**Protein composition of fresh-frozen adult rat liver [1-432 of 2162]**

Livers from adult rats were cut in half, and one half was snap-frozen rather than fixed in formalin and embedded in paraffin. Whole-tissue protein digests from the frozen halves were measured by data-independent acquisition mass spectrometry. This page ranks the proteins detected in that fresh-frozen liver.

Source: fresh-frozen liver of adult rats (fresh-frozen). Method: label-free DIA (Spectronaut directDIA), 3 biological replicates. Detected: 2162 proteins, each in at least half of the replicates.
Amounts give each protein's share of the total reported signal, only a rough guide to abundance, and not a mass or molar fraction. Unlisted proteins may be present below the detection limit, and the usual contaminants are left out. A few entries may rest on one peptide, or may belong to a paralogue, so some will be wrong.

| Symbol | Amount (%) | Seen in |
| --- | --- | --- |
| Hbb | 2 | 3/3 |
| Hba-a1 | 2 | 3/3 |
| Bhmt | 1.1 | 3/3 |
| Ldha | 1.1 | 3/3 |
| Alb | 0.92 | 3/3 |
| Ass1 | 0.92 | 3/3 |
| Actb | 0.9 | 3/3 |
| Cat | 0.88 | 3/3 |
| Hspe1 | 0.82 | 3/3 |
| Fabp1 | 0.8 | 3/3 |
| Atp5f1a | 0.79 | 3/3 |
| Hmgcs2 | 0.79 | 3/3 |
| Prdx1 | 0.77 | 3/3 |
| Gsta3 | 0.74 | 3/3 |
| Ca3 | 0.67 | 3/3 |
| Calr | 0.59 | 3/3 |
| H2aj/H2ac25 | 0.59 | 3/3 |
| Aldh6a1 | 0.55 | 3/3 |
| H4c2 | 0.52 | 3/3 |
| Ahcy | 0.5 | 3/3 |
| Glud1 | 0.48 | 3/3 |
| ENSRNOG00000068034 | 0.48 | 3/3 |
| Hspa5 | 0.46 | 3/3 |
| Cyb5a | 0.45 | 3/3 |
| Adh1 | 0.44 | 3/3 |
| Gapdh | 0.43 | 3/3 |
| Atp5f1b | 0.41 | 3/3 |
| Slc25a5 | 0.4 | 3/3 |
| Otc | 0.4 | 3/3 |
| Rgn | 0.39 | 3/3 |
| Pdia3 | 0.39 | 3/3 |
| Tst | 0.39 | 3/3 |
| Sod1 | 0.37 | 3/3 |
| Tkt | 0.37 | 3/3 |
| Tf | 0.37 | 3/3 |
| Cps1 | 0.36 | 3/3 |
| Comt | 0.35 | 3/3 |
| Hbb-b1 | 0.35 | 3/3 |
| Pgrmc1 | 0.35 | 3/3 |
| Hspd1 | 0.34 | 3/3 |
| Aldob | 0.33 | 3/3 |
| H1f2 | 0.33 | 3/3 |
| Selenbp1 | 0.32 | 3/3 |
| Hspa8 | 0.32 | 3/3 |
| Gsta1 | 0.31 | 3/3 |
| Ppia | 0.31 | 3/3 |
| Hsp90ab1 | 0.31 | 3/3 |
| Gstm2 | 0.31 | 3/3 |
| Rida | 0.29 | 3/3 |
| Etfb | 0.29 | 3/3 |
| Bdh1 | 0.29 | 3/3 |
| Acaa2 | 0.29 | 3/3 |
| Idh1 | 0.29 | 3/3 |
| Pgk1 | 0.28 | 3/3 |
| Ephx1 | 0.28 | 3/3 |
| Pc | 0.28 | 3/3 |
| Prdx5 | 0.27 | 3/3 |
| Mdh1 | 0.27 | 3/3 |
| Rps27a | 0.27 | 3/3 |
| Hsp90b1 | 0.26 | 3/3 |
| Dbi | 0.26 | 3/3 |
| Cox4i1 | 0.26 | 3/3 |
| Mgst1 | 0.25 | 3/3 |
| Got2 | 0.25 | 3/3 |
| Sult1a1 | 0.25 | 3/3 |
| Aldh4a1 | 0.24 | 3/3 |
| Eno1 | 0.24 | 3/3 |
| Sord | 0.23 | 3/3 |
| Krt18 | 0.23 | 3/3 |
| Nme2 | 0.23 | 3/3 |
| Hsd17b10 | 0.23 | 3/3 |
| Gulo | 0.23 | 3/3 |
| Prdx6 | 0.23 | 3/3 |
| Pecr | 0.23 | 3/3 |
| P4hb | 0.22 | 3/3 |
| Scp2 | 0.22 | 3/3 |
| Gsta2 | 0.22 | 3/3 |
| Eef1a1 | 0.22 | 3/3 |
| Ak2 | 0.22 | 3/3 |
| Dld | 0.22 | 3/3 |
| Hmgcs1 | 0.22 | 3/3 |
| Eef2 | 0.22 | 3/3 |
| Dlst | 0.21 | 3/3 |
| Hadh | 0.21 | 3/3 |
| LOC500473 | 0.21 | 3/3 |
| Hadhb | 0.21 | 3/3 |
| Mdh2 | 0.21 | 3/3 |
| Fah | 0.21 | 3/3 |
| Ces1d | 0.21 | 3/3 |
| Cycs | 0.21 | 3/3 |
| Arg1 | 0.2 | 3/3 |
| Abhd14b | 0.2 | 3/3 |
| Cth | 0.2 | 3/3 |
| Ugp2 | 0.2 | 3/3 |
| Cox5b | 0.19 | 3/3 |
| Decr1 | 0.19 | 3/3 |
| H3-3b | 0.19 | 2/3 |
| Acaa1a | 0.19 | 3/3 |
| Rpl6 | 0.18 | 3/3 |
| Mt-co2 | 0.18 | 3/3 |
| Park7 | 0.18 | 3/3 |
| Aldh9a1 | 0.18 | 3/3 |
| Gstz1 | 0.18 | 3/3 |
| Acadm | 0.18 | 3/3 |
| Actbl2 | 0.18 | 2/3 |
| Aldh7a1 | 0.18 | 3/3 |
| Krt8 | 0.17 | 3/3 |
| Hpd | 0.17 | 3/3 |
| Hsd17b4 | 0.17 | 3/3 |
| Echs1 | 0.17 | 3/3 |
| Pah | 0.17 | 3/3 |
| Mif | 0.17 | 3/3 |
| Aldh1l2 | 0.17 | 3/3 |
| Tmt1b | 0.16 | 3/3 |
| Aldh8a1 | 0.16 | 3/3 |
| Rpl7a | 0.16 | 3/3 |
| Dlat | 0.16 | 3/3 |
| Hoga1 | 0.16 | 3/3 |
| Ppib | 0.16 | 3/3 |
| Ehhadh | 0.15 | 3/3 |
| Atp5f1c | 0.15 | 3/3 |
| Pcbd1 | 0.15 | 2/3 |
| Gstm1 | 0.15 | 3/3 |
| Acadl | 0.15 | 3/3 |
| Adk | 0.15 | 3/3 |
| H1-5 | 0.15 | 3/3 |
| Etfa | 0.14 | 3/3 |
| Rpl10a | 0.14 | 3/3 |
| Rpl4 | 0.14 | 3/3 |
| Nipsnap1 | 0.14 | 3/3 |
| Rps3 | 0.14 | 3/3 |
| Rps2 | 0.14 | 3/3 |
| Gpd1 | 0.14 | 3/3 |
| Fau | 0.14 | 3/3 |
| Rps4x | 0.13 | 3/3 |
| AC114845.1 | 0.13 | 3/3 |
| Pklr | 0.13 | 3/3 |
| Rps16 | 0.13 | 3/3 |
| Vcp | 0.13 | 3/3 |
| Cyp2d1 | 0.13 | 3/3 |
| Acsl1 | 0.13 | 3/3 |
| Aldh1l1 | 0.13 | 3/3 |
| Rdh16 | 0.13 | 3/3 |
| Ttr | 0.13 | 3/3 |
| Ndufa4 | 0.13 | 3/3 |
| Rpl38 | 0.12 | 3/3 |
| G2 | 0.12 | 2/3 |
| Abce1 | 0.12 | 3/3 |
| Rps13 | 0.12 | 3/3 |
| Qdpr | 0.12 | 3/3 |
| Rps6 | 0.12 | 3/3 |
| Atp5po | 0.12 | 3/3 |
| Lap3 | 0.12 | 3/3 |
| Hint1 | 0.12 | 3/3 |
| Mat1a | 0.12 | 3/3 |
| Acsl6 | 0.12 | 2/3 |
| Nit2 | 0.12 | 3/3 |
| ENSRNOG00000066942 | 0.12 | 3/3 |
| Phb2 | 0.12 | 3/3 |
| Akr1d1 | 0.12 | 3/3 |
| Rpl31 | 0.12 | 3/3 |
| Rps25 | 0.12 | 3/3 |
| Ywhah | 0.12 | 3/3 |
| Sult1e1 | 0.11 | 3/3 |
| Phb1 | 0.11 | 3/3 |
| Rpl8 | 0.11 | 3/3 |
| Rpl13 | 0.11 | 3/3 |
| Rpl23a | 0.11 | 3/3 |
| Amacr | 0.11 | 3/3 |
| Rpl26 | 0.11 | 3/3 |
| Pygm | 0.11 | 3/3 |
| Hadha | 0.11 | 3/3 |
| Tubb5 | 0.11 | 3/3 |
| Rpl12 | 0.11 | 3/3 |
| Cox5a | 0.11 | 3/3 |
| Ppa1 | 0.11 | 3/3 |
| Rps12l12 | 0.11 | 3/3 |
| Rps3a | 0.11 | 3/3 |
| Oat | 0.11 | 3/3 |
| Gpx1 | 0.11 | 3/3 |
| Tpi1 | 0.11 | 3/3 |
| Rpl36l3 | 0.11 | 2/3 |
| Rplp2 | 0.11 | 3/3 |
| Rpsa | 0.11 | 3/3 |
| Trap1 | 0.11 | 3/3 |
| Acat1 | 0.11 | 3/3 |
| Rpl18 | 0.1 | 3/3 |
| Rps20 | 0.1 | 3/3 |
| Eef1b2 | 0.1 | 3/3 |
| Pnp | 0.1 | 3/3 |
| Apoe | 0.1 | 3/3 |
| Mug1 | 0.1 | 3/3 |
| A1i3 | 0.1 | 3/3 |
| Hsd17b2 | 0.1 | 3/3 |
| Prkcsh | 0.1 | 3/3 |
| Gapdhl10 | 0.1 | 2/3 |
| Eif5a | 0.1 | 3/3 |
| Glyatl1 | 0.1 | 3/3 |
| Akr1a1 | 0.1 | 3/3 |
| Aldh3a2 | 0.099 | 3/3 |
| Hagh | 0.099 | 3/3 |
| Ugt1a7c | 0.097 | 3/3 |
| Gstt3 | 0.096 | 3/3 |
| Pygl | 0.096 | 3/3 |
| Dmgdh | 0.095 | 3/3 |
| Akr1c9 | 0.094 | 3/3 |
| Lrrc59 | 0.094 | 3/3 |
| Actn4 | 0.094 | 3/3 |
| Uqcrb | 0.094 | 3/3 |
| Hsd11b1 | 0.093 | 3/3 |
| Gbe1 | 0.093 | 3/3 |
| Rpl34 | 0.093 | 2/3 |
| Rack1 | 0.092 | 3/3 |
| Tubb4b | 0.092 | 3/3 |
| Cox6c2 | 0.092 | 3/3 |
| Suclg1 | 0.092 | 3/3 |
| Rps18 | 0.092 | 3/3 |
| Gcdh | 0.091 | 3/3 |
| Tuba1a | 0.091 | 3/3 |
| Shmt2 | 0.091 | 3/3 |
| Uqcrc1 | 0.091 | 3/3 |
| Akr7a3 | 0.091 | 3/3 |
| Etfdh | 0.091 | 3/3 |
| Gsta4 | 0.09 | 3/3 |
| Tpm1 | 0.09 | 3/3 |
| Grhpr | 0.09 | 3/3 |
| A1m | 0.09 | 3/3 |
| Rps9 | 0.089 | 3/3 |
| Aco2 | 0.089 | 3/3 |
| Csad | 0.089 | 3/3 |
| Fbp1 | 0.089 | 3/3 |
| Pgm1 | 0.089 | 3/3 |
| Fabp7 | 0.088 | 3/3 |
| Rpl24 | 0.088 | 3/3 |
| LOC134480579 | 0.087 | 3/3 |
| Rpl27 | 0.086 | 3/3 |
| Rplp0 | 0.086 | 3/3 |
| Pdia4 | 0.085 | 3/3 |
| Hsp90aa1 | 0.085 | 3/3 |
| Pdia6 | 0.085 | 3/3 |
| Atp5f1d | 0.085 | 3/3 |
| Rpl11 | 0.085 | 3/3 |
| Prdx2 | 0.084 | 3/3 |
| Glul | 0.083 | 3/3 |
| Anxa6 | 0.083 | 3/3 |
| Atox1 | 0.083 | 3/3 |
| Sod2 | 0.083 | 3/3 |
| Rpl27a | 0.083 | 3/3 |
| Acsm1 | 0.082 | 3/3 |
| Acox2 | 0.082 | 3/3 |
| Acadvl | 0.081 | 3/3 |
| Ugt2b15 | 0.081 | 3/3 |
| Uox | 0.081 | 3/3 |
| Tufm | 0.081 | 3/3 |
| Chdh | 0.08 | 3/3 |
| Rps21 | 0.08 | 3/3 |
| Rpl7 | 0.08 | 3/3 |
| Acsl5 | 0.08 | 3/3 |
| Atp5pb | 0.08 | 3/3 |
| Rps8 | 0.079 | 3/3 |
| Gdi2 | 0.079 | 3/3 |
| Hspa9 | 0.079 | 3/3 |
| Fmo3 | 0.079 | 3/3 |
| Myl6 | 0.079 | 3/3 |
| Suox | 0.079 | 3/3 |
| Mat2a | 0.079 | 3/3 |
| Stard10 | 0.078 | 3/3 |
| Vdac1 | 0.078 | 3/3 |
| Bckdha | 0.078 | 3/3 |
| Mthfd1 | 0.077 | 3/3 |
| Ssr1 | 0.077 | 3/3 |
| Gcsh | 0.077 | 3/3 |
| Nsdhl | 0.077 | 3/3 |
| Oscp1 | 0.075 | 3/3 |
| Rdh7 | 0.075 | 3/3 |
| Ddx39a | 0.075 | 3/3 |
| Cyc1 | 0.075 | 3/3 |
| Pdha1 | 0.074 | 3/3 |
| Serpina3l | 0.074 | 3/3 |
| Dpys | 0.074 | 3/3 |
| Rpl35a | 0.073 | 3/3 |
| Bphl | 0.073 | 3/3 |
| Eci1 | 0.073 | 3/3 |
| Hnrnpa2b1 | 0.073 | 3/3 |
| Canx | 0.073 | 3/3 |
| Hsd3b5 | 0.072 | 3/3 |
| Cbs | 0.072 | 3/3 |
| Rps26l4 | 0.072 | 3/3 |
| Fdxr | 0.072 | 3/3 |
| Aldh1a1 | 0.072 | 3/3 |
| H2az1 | 0.071 | 3/3 |
| Ctsa | 0.071 | 3/3 |
| Rps19 | 0.071 | 3/3 |
| Ddost | 0.071 | 3/3 |
| Sdhb | 0.071 | 3/3 |
| Pycr3 | 0.07 | 3/3 |
| Sdha | 0.069 | 3/3 |
| Serpina1 | 0.069 | 3/3 |
| Pebp1 | 0.069 | 3/3 |
| Fh | 0.069 | 3/3 |
| Cltc | 0.069 | 3/3 |
| Rpl17 | 0.069 | 3/3 |
| Cisd1 | 0.069 | 3/3 |
| Tkfc | 0.069 | 3/3 |
| Eci2 | 0.068 | 3/3 |
| Ddt | 0.068 | 3/3 |
| Hp | 0.068 | 3/3 |
| Idh2 | 0.068 | 3/3 |
| Sucla2 | 0.068 | 3/3 |
| Adh5 | 0.068 | 3/3 |
| Maob | 0.068 | 3/3 |
| Rpl14 | 0.068 | 3/3 |
| Apoa1 | 0.067 | 3/3 |
| Pon1 | 0.067 | 3/3 |
| Aco1 | 0.067 | 3/3 |
| Ca2 | 0.067 | 3/3 |
| Rpl5 | 0.067 | 3/3 |
| Myh9 | 0.067 | 3/3 |
| Eif4a2 | 0.067 | 3/3 |
| Dnajc3 | 0.067 | 3/3 |
| Ivd | 0.067 | 3/3 |
| Got1 | 0.067 | 3/3 |
| Cyp2d26 | 0.066 | 3/3 |
| Ftcd | 0.066 | 3/3 |
| Acly | 0.066 | 3/3 |
| Aadat | 0.066 | 3/3 |
| Acp1 | 0.066 | 3/3 |
| Txn | 0.066 | 3/3 |
| Suclg2 | 0.065 | 3/3 |
| Cmpk1 | 0.065 | 3/3 |
| Akr1c13 | 0.065 | 3/3 |
| Fasn | 0.065 | 3/3 |
| Dstn | 0.065 | 3/3 |
| Kyat3 | 0.064 | 3/3 |
| Blvrb | 0.064 | 3/3 |
| Rps15a | 0.064 | 3/3 |
| Fdps | 0.064 | 3/3 |
| Reep6 | 0.064 | 3/3 |
| Sult1b1 | 0.064 | 3/3 |
| Hnrnpk | 0.063 | 3/3 |
| Psme1 | 0.062 | 3/3 |
| Eftud2 | 0.062 | 3/3 |
| P56571 | 0.062 | 3/3 |
| Atp5me | 0.061 | 3/3 |
| Ak4 | 0.061 | 3/3 |
| Echdc3 | 0.06 | 3/3 |
| Rpl22 | 0.06 | 3/3 |
| Hspa1l | 0.06 | 3/3 |
| Cct3 | 0.06 | 3/3 |
| Eno3 | 0.06 | 2/3 |
| Cyp2b3 | 0.06 | 3/3 |
| Phyh | 0.059 | 3/3 |
| Nnt | 0.059 | 3/3 |
| Rhoa | 0.059 | 3/3 |
| Slc25a13 | 0.059 | 3/3 |
| Cs | 0.059 | 3/3 |
| Rpn1 | 0.059 | 3/3 |
| Fahd1 | 0.059 | 3/3 |
| Hint2 | 0.058 | 3/3 |
| Rpl19 | 0.058 | 3/3 |
| Prdx3 | 0.058 | 3/3 |
| Rps17 | 0.058 | 3/3 |
| Sult2a1 | 0.058 | 3/3 |
| Dcxr | 0.058 | 3/3 |
| Hprt1 | 0.057 | 3/3 |
| Pcca | 0.057 | 3/3 |
| Rps7 | 0.057 | 3/3 |
| Ddah1 | 0.057 | 3/3 |
| Aldh1b1 | 0.057 | 3/3 |
| Fabp5 | 0.057 | 3/3 |
| Asl | 0.057 | 3/3 |
| Mpst | 0.057 | 3/3 |
| Bhmt2 | 0.056 | 3/3 |
| Rpl9 | 0.056 | 3/3 |
| Fga | 0.056 | 3/3 |
| Rpl10-ps14 | 0.056 | 3/3 |
| Pgam1 | 0.055 | 3/3 |
| Cyp2c11 | 0.055 | 3/3 |
| Serpina3k | 0.055 | 3/3 |
| Pabpc1 | 0.055 | 3/3 |
| Sar1b | 0.055 | 3/3 |
| Acsf2 | 0.055 | 3/3 |
| Rpl3 | 0.055 | 3/3 |
| Snd1 | 0.054 | 3/3 |
| Msn | 0.054 | 3/3 |
| Rpl13a | 0.054 | 3/3 |
| Rpl10l | 0.054 | 3/3 |
| Cfl1 | 0.054 | 3/3 |
| Alad | 0.054 | 3/3 |
| Acta2 | 0.053 | 3/3 |
| Cyp2c7 | 0.053 | 3/3 |
| Tecr | 0.053 | 3/3 |
| Aifm1 | 0.053 | 3/3 |
| Glo1 | 0.053 | 3/3 |
| Sec14l4 | 0.053 | 3/3 |
| Sec14l2 | 0.053 | 3/3 |
| Urah | 0.052 | 3/3 |
| Hibadh | 0.052 | 3/3 |
| Ndrg2 | 0.052 | 3/3 |
| Por | 0.052 | 3/3 |
| Hacl1 | 0.052 | 3/3 |
| Ndufs1 | 0.052 | 3/3 |
| Ugt1a1 | 0.052 | 3/3 |
| Ptges3 | 0.052 | 3/3 |
| Amdhd1 | 0.052 | 3/3 |
| Hnrnpu | 0.051 | 3/3 |
| Atp5mf | 0.051 | 2/3 |
| Rpl32 | 0.051 | 3/3 |
| Vdac2 | 0.051 | 3/3 |
| AABR07025928.1 | 0.051 | 2/3 |
| Cyp2a1 | 0.051 | 3/3 |
| Ncl | 0.051 | 3/3 |
| Gsto1 | 0.051 | 3/3 |
| Gclm | 0.051 | 3/3 |
| Esd | 0.051 | 3/3 |
| Pgd | 0.051 | 3/3 |
| Cpt2 | 0.05 | 3/3 |
| Agxt2 | 0.05 | 3/3 |
| Rpl23 | 0.05 | 3/3 |
| Carhsp1 | 0.05 | 3/3 |
| Rps11 | 0.05 | 3/3 |
| Ech1 | 0.05 | 3/3 |
| Calu | 0.05 | 3/3 |
| Uqcrc2 | 0.05 | 3/3 |
| Gnmt | 0.049 | 3/3 |
| Sult1c3 | 0.049 | 3/3 |
| Sardh | 0.049 | 3/3 |
| Rab7a | 0.049 | 3/3 |
| Afmid | 0.049 | 3/3 |
| Rps28 | 0.049 | 2/3 |
| Rps5 | 0.049 | 3/3 |
| Amt | 0.049 | 3/3 |

Hepatocyte enzymes lead the list: betaine-homocysteine methyltransferase, catalase, liver fatty acid-binding protein, mitochondrial HMG-CoA synthase and the urea-cycle enzymes argininosuccinate synthase, ornithine transcarbamylase and carbamoyl-phosphate synthase. The two hemoglobin chains at the very top come largely from blood retained in this highly perfused organ, while serum albumin and transferrin are themselves made by hepatocytes.